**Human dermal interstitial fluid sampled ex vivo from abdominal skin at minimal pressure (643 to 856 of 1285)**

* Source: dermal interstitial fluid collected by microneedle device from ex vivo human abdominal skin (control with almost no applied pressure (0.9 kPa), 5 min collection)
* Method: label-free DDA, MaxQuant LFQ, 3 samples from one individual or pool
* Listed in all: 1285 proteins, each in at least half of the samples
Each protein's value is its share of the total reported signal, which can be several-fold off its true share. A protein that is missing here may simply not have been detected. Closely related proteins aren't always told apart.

* NAP1L1 (Nucleosome assembly protein 1-like 1) — 100 ppm
* ARCN1 (Coatomer subunit delta) — 100 ppm
* PITHD1 (PITH domain-containing protein 1) — 100 ppm
* BPNT1 (3'(2'),5'-bisphosphate nucleotidase 1) — 100 ppm
* PITPNA (Phosphatidylinositol transfer protein alpha isoform) — 100 ppm
* TSTD1 (Thiosulfate:glutathione sulfurtransferase) — 100 ppm
* ZYX (Zyxin) — 100 ppm
* SYNCRIP (Heterogeneous nuclear ribonucleoprotein Q) — 100 ppm
* CLIC4 (Chloride intracellular channel protein 4) — 100 ppm
* PSMB6 (Proteasome subunit beta type-6) — 100 ppm
* PLTP (Phospholipid transfer protein) — 100 ppm
* SPINK1 (Serine protease inhibitor Kazal-type 1) — 100 ppm
* AFM (Afamin) — 100 ppm
* RPS16 (Small ribosomal subunit protein uS9) — 99 ppm
* ATOX1 (Copper transport protein ATOX1) — 99 ppm
* NAP1L4 (Nucleosome assembly protein 1-like 4) — 99 ppm
* FKBP2 (Peptidyl-prolyl cis-trans isomerase FKBP2) — 99 ppm
* C7 (Complement component C7) — 99 ppm
* DAB2 (Disabled homolog 2) — 99 ppm
* HSPA2 (Heat shock-related 70 kDa protein 2) — 99 ppm
* MAP1A (Microtubule-associated protein 1A) — 98 ppm
* RPL23 (Large ribosomal subunit protein uL14) — 98 ppm
* HNRNPH1/HNRNPH2 (Heterogeneous nuclear ribonucleoprotein H) — 98 ppm
* CTBS (Di-N-acetylchitobiase) — 98 ppm
* CZIB (CXXC motif containing zinc binding protein) — 98 ppm
* HADHA (Trifunctional enzyme subunit alpha, mitochondrial) — 98 ppm
* SUCLG2 (Succinate--CoA ligase [GDP-forming] subunit beta, mitochondrial) — 98 ppm
* VPS35 (Vacuolar protein sorting-associated protein 35) — 98 ppm
* CAVIN2 (Caveolae-associated protein 2) — 97 ppm
* STIP1 (Stress-induced-phosphoprotein 1) — 97 ppm
* YBX3 (Y-box-binding protein 3) — 97 ppm
* FABP3 (Fatty acid-binding protein, heart) — 96 ppm
* MYO1C (Unconventional myosin-Ic) — 96 ppm
* TXNRD1 (Thioredoxin reductase 1, cytoplasmic) — 96 ppm
* CNPY2 (Protein canopy homolog 2) — 95 ppm
* TXNDC5 (Thioredoxin domain-containing protein 5) — 95 ppm
* IQGAP2 (Ras GTPase-activating-like protein IQGAP2) — 95 ppm
* HOPX (Homeodomain-only protein) — 94 ppm
* HPRT1 (Hypoxanthine-guanine phosphoribosyltransferase) — 94 ppm
* RPS3 (Small ribosomal subunit protein uS3) — 94 ppm
* C5 (Complement C5) — 94 ppm
* CHCHD2/CHCHD2P9 (Coiled-coil-helix-coiled-coil-helix domain-containing protein 2) — 94 ppm
* EEF1D (Elongation factor 1-delta) — 94 ppm
* ISOC1 (Isochorismatase domain-containing protein 1) — 93 ppm
* HP1BP3 (Heterochromatin protein 1-binding protein 3) — 93 ppm
* CAND1 (Cullin-associated NEDD8-dissociated protein 1) — 92 ppm
* GLRX3 (Glutaredoxin-3) — 92 ppm
* GOT1 (Aspartate aminotransferase, cytoplasmic) — 92 ppm
* MPI (Mannose-6-phosphate isomerase) — 92 ppm
* QDPR (Dihydropteridine reductase) — 92 ppm
* PSMB9 (Proteasome subunit beta type-9) — 92 ppm
* HNRNPR (Heterogeneous nuclear ribonucleoprotein R) — 92 ppm
* CRK (Adapter molecule crk) — 91 ppm
* IGLV2-18/IGLV2-14 (Immunoglobulin lambda variable 2-18) — 91 ppm
* PCOLCE (Procollagen C-endopeptidase enhancer 1) — 91 ppm
* EIF6 (Eukaryotic translation initiation factor 6) — 90 ppm
* UBE2D2/UBE2D3 (Ubiquitin-conjugating enzyme E2 D2) — 90 ppm
* CAPNS1 (Calpain small subunit 1) — 90 ppm
* FLNB (Filamin-B) — 89 ppm
* GUK1 (Guanylate kinase) — 89 ppm
* RSU1 (Ras suppressor protein 1) — 89 ppm
* TPP1 (Tripeptidyl-peptidase 1) — 89 ppm
* GNS (N-acetylglucosamine-6-sulfatase) — 89 ppm
* CFHR1 (Complement factor H-related protein 1) — 88 ppm
* MMP2 (72 kDa type IV collagenase) — 88 ppm
* MYLK (Myosin light chain kinase, smooth muscle) — 88 ppm
* CDC42 (Cell division control protein 42 homolog) — 88 ppm
* HSP90AB4P (Putative heat shock protein HSP 90-beta 4) — 88 ppm
* VSIG4 (V-set and immunoglobulin domain-containing protein 4) — 87 ppm
* AHNAK2 (Protein AHNAK2) — 87 ppm
* RRBP1 (Ribosome-binding protein 1) — 86 ppm
* UCHL1 (Ubiquitin carboxyl-terminal hydrolase isozyme L1) — 86 ppm
* SERPINB4 (Serpin B4) — 86 ppm
* ANPEP (Aminopeptidase N) — 86 ppm
* ACAT2 (Acetyl-CoA acetyltransferase, cytosolic) — 86 ppm
* COMP (Cartilage oligomeric matrix protein) — 85 ppm
* XPNPEP1 (Xaa-Pro aminopeptidase 1) — 85 ppm
* HARS1 (Histidine--tRNA ligase, cytoplasmic) — 85 ppm
* HIBADH (3-hydroxyisobutyrate dehydrogenase, mitochondrial) — 85 ppm
* SPON1 (Spondin-1) — 85 ppm
* HNRNPUL1 (Heterogeneous nuclear ribonucleoprotein U-like protein 1) — 85 ppm
* BGN (Biglycan) — 84 ppm
* PDCD4 (Programmed cell death protein 4) — 84 ppm
* SERBP1 (SERPINE1 mRNA-binding protein 1) — 84 ppm
* DSC1 (Desmocollin-1) — 84 ppm
* ADIPOQ (Adiponectin) — 83 ppm
* DYNC1H1 (Cytoplasmic dynein 1 heavy chain 1) — 83 ppm
* HNMT (Histamine N-methyltransferase) — 83 ppm
* HNRNPUL2 (Heterogeneous nuclear ribonucleoprotein U-like protein 2) — 83 ppm
* ATP6V1G1 (V-type proton ATPase subunit G 1) — 82 ppm
* UBE2I (SUMO-conjugating enzyme UBC9) — 82 ppm
* RAD23A (UV excision repair protein RAD23 homolog A) — 82 ppm
* LGALSL (Galectin-related protein) — 82 ppm
* NSFL1C (NSFL1 cofactor p47) — 81 ppm
* BCAT2 (Branched-chain-amino-acid aminotransferase, mitochondrial) — 81 ppm
* RPS12 (Small ribosomal subunit protein eS12) — 81 ppm
* APCS (Serum amyloid P-component) — 80 ppm
* PDLIM3 (PDZ and LIM domain protein 3) — 80 ppm
* EFEMP1 (EGF-containing fibulin-like extracellular matrix protein 1) — 80 ppm
* AP2A2 (AP-2 complex subunit alpha-2) — 80 ppm
* PPP1R7 (Protein phosphatase 1 regulatory subunit 7) — 80 ppm
* ILF3 (Interleukin enhancer-binding factor 3) — 80 ppm
* H1-10 (Histone H1.10) — 80 ppm
* CLIC2 (Chloride intracellular channel protein 2) — 80 ppm
* FKBP3 (Peptidyl-prolyl cis-trans isomerase FKBP3) — 79 ppm
* CAV1 (Caveolin-1) — 79 ppm
* RPS20 (Small ribosomal subunit protein uS10) — 79 ppm
* THBS1 (Thrombospondin-1) — 79 ppm
* LYZ (Lysozyme C) — 79 ppm
* RPL13 (Large ribosomal subunit protein eL13) — 78 ppm
* C4BPA (C4b-binding protein alpha chain) — 78 ppm
* EIF3I (Eukaryotic translation initiation factor 3 subunit I) — 78 ppm
* DPP7 (Dipeptidyl peptidase 2) — 78 ppm
* ARHGAP1 (Rho GTPase-activating protein 1) — 78 ppm
* PICALM (Phosphatidylinositol-binding clathrin assembly protein) — 77 ppm
* ARMT1 (Damage-control phosphatase ARMT1) — 77 ppm
* PGM5 (Phosphoglucomutase-like protein 5) — 77 ppm
* RPS19 (Small ribosomal subunit protein eS19) — 77 ppm
* RPL8 (Large ribosomal subunit protein uL2) — 77 ppm
* PROCR (Endothelial protein C receptor) — 77 ppm
* RECQL (ATP-dependent DNA helicase Q1) — 77 ppm
* FUS (RNA-binding protein FUS) — 77 ppm
* EPB41L2 (Band 4.1-like protein 2) — 77 ppm
* CNN2 (Calponin-2) — 77 ppm
* AKAP12 (A-kinase anchor protein 12) — 76 ppm
* PTK7 (Inactive tyrosine-protein kinase 7) — 76 ppm
* SCRN1 (Secernin-1) — 76 ppm
* COL6A2 (Collagen alpha-2(VI) chain) — 76 ppm
* FN1 (Fibronectin) — 75 ppm
* RPS2 (Small ribosomal subunit protein uS5) — 75 ppm
* ARG1 (Arginase-1) — 75 ppm
* SERPINH1 (Serpin H1) — 75 ppm
* NAGA (Alpha-N-acetylgalactosaminidase) — 75 ppm
* COL5A1 (Collagen alpha-1(V) chain) — 75 ppm
* RPS13 (Small ribosomal subunit protein uS15) — 74 ppm
* DPYD (Dihydropyrimidine dehydrogenase [NADP(+)]) — 74 ppm
* OXCT1 (Succinyl-CoA:3-ketoacid coenzyme A transferase 1, mitochondrial) — 74 ppm
* GMFG (Glia maturation factor gamma) — 74 ppm
* FAHD2A/FAHD2B (Oxaloacetate tautomerase FAHD2A, mitochondrial) — 74 ppm
* HMGN1 (Non-histone chromosomal protein HMG-14) — 74 ppm
* SHPK (Sedoheptulokinase) — 74 ppm
* NDRG1 (Protein NDRG1) — 74 ppm
* RPL7 (Large ribosomal subunit protein uL30) — 74 ppm
* ATP6V1H (V-type proton ATPase subunit H) — 73 ppm
* RAP1BL/RAP1B (Ras-related protein Rap-1b-like protein) — 73 ppm
* DLD (Dihydrolipoyl dehydrogenase, mitochondrial) — 73 ppm
* APEH (Acylamino-acid-releasing enzyme) — 73 ppm
* DMKN (Dermokine) — 73 ppm
* NIT1 (Deaminated glutathione amidase) — 72 ppm
* ADD1 (Alpha-adducin) — 72 ppm
* GNB1 (Guanine nucleotide-binding protein G(I)/G(S)/G(T) subunit beta-1) — 72 ppm
* RPS5 (Small ribosomal subunit protein uS7) — 72 ppm
* VPS26A (Vacuolar protein sorting-associated protein 26A) — 71 ppm
* MAPRE1 (Microtubule-associated protein RP/EB family member 1) — 71 ppm
* COPA (Coatomer subunit alpha) — 71 ppm
* DARS1 (Aspartate--tRNA ligase, cytoplasmic) — 71 ppm
* DLST (Dihydrolipoyllysine-residue succinyltransferase component of 2-oxoglutarate dehydrogenase complex, mitochondrial) — 70 ppm
* DDB1 (DNA damage-binding protein 1) — 70 ppm
* PYM1 (Partner of Y14 and mago) — 70 ppm
* IGFBP4 (Insulin-like growth factor-binding protein 4) — 70 ppm
* HUWE1 (E3 ubiquitin-protein ligase HUWE1) — 70 ppm
* TSNAX (Translin-associated protein X) — 70 ppm
* ADPRS (ADP-ribosylhydrolase ARH3) — 69 ppm
* CLIC6 (Chloride intracellular channel protein 6) — 69 ppm
* H3-3A/H3-5/H3C15/… (Histone H3.3) — 69 ppm
* PPIL3 (Peptidyl-prolyl cis-trans isomerase-like 3) — 69 ppm
* ERP29 (Endoplasmic reticulum resident protein 29) — 69 ppm
* PSMB7 (Proteasome subunit beta type-7) — 69 ppm
* PPP1R14B (Protein phosphatase 1 regulatory subunit 14B) — 69 ppm
* APOC2 (Apolipoprotein C-II) — 68 ppm
* LPP (Lipoma-preferred partner) — 68 ppm
* CD5L (CD5 antigen-like) — 68 ppm
* CRYL1 (Lambda-crystallin homolog) — 68 ppm
* LAD1 (Ladinin-1) — 68 ppm
* CORO1B (Coronin-1B) — 68 ppm
* EIF2S2 (Eukaryotic translation initiation factor 2 subunit 2) — 68 ppm
* ITIH1 (Inter-alpha-trypsin inhibitor heavy chain H1) — 68 ppm
* PPP2CB/PPP2CA (Serine/threonine-protein phosphatase 2A catalytic subunit beta isoform) — 68 ppm
* ENSA (Alpha-endosulfine) — 68 ppm
* RANBP1 (Ran-specific GTPase-activating protein) — 68 ppm
* ARF1/ARF3 (ADP-ribosylation factor 1) — 68 ppm
* ETFB (Electron transfer flavoprotein subunit beta) — 67 ppm
* NT5C (5'(3')-deoxyribonucleotidase, cytosolic type) — 67 ppm
* DYNLRB1/DYNLRB2 (Dynein light chain roadblock-type 1) — 67 ppm
* HDHD2 (Haloacid dehalogenase-like hydrolase domain-containing protein 2) — 67 ppm
* GATM (Glycine amidinotransferase, mitochondrial) — 67 ppm
* ALDH4A1 (Delta-1-pyrroline-5-carboxylate dehydrogenase, mitochondrial) — 67 ppm
* SERPINB1 (Leukocyte elastase inhibitor) — 67 ppm
* CTSH (Pro-cathepsin H) — 67 ppm
* SNRPD3 (Small nuclear ribonucleoprotein Sm D3) — 67 ppm
* SNCA (Alpha-synuclein) — 67 ppm
* STAT1 (Signal transducer and activator of transcription 1-alpha/beta) — 67 ppm
* CNBP (CCHC-type zinc finger nucleic acid binding protein) — 67 ppm
* GGH (Gamma-glutamyl hydrolase) — 67 ppm
* GNPDA2 (Glucosamine-6-phosphate deaminase 2) — 66 ppm
* PTGR1 (Prostaglandin reductase 1) — 66 ppm
* AK1 (Adenylate kinase isoenzyme 1) — 66 ppm
* MPST (3-mercaptopyruvate sulfurtransferase) — 66 ppm
* ARPC1A (Actin-related protein 2/3 complex subunit 1A) — 66 ppm
* RALY (RNA-binding protein Raly) — 66 ppm
* AK3 (GTP:AMP phosphotransferase AK3, mitochondrial) — 65 ppm
* GART (Trifunctional purine biosynthetic protein adenosine-3) — 65 ppm
* CDC37 (Hsp90 co-chaperone Cdc37) — 65 ppm
* ELOB (Elongin-B) — 65 ppm
* CMAS (N-acylneuraminate cytidylyltransferase) — 65 ppm
* OLA1 (Obg-like ATPase 1) — 65 ppm
* CAPN2 (Calpain-2 catalytic subunit) — 65 ppm
* RCC2 (Protein RCC2) — 64 ppm
* STX7 (Syntaxin-7) — 64 ppm
* KHSRP (Far upstream element-binding protein 2) — 64 ppm
* SKP1 (S-phase kinase-associated protein 1) — 64 ppm
* RAB11B/RAB11A (Ras-related protein Rab-11B) — 63 ppm
* BLVRA (Biliverdin reductase A) — 63 ppm
* PPM1F (Protein phosphatase 1F) — 63 ppm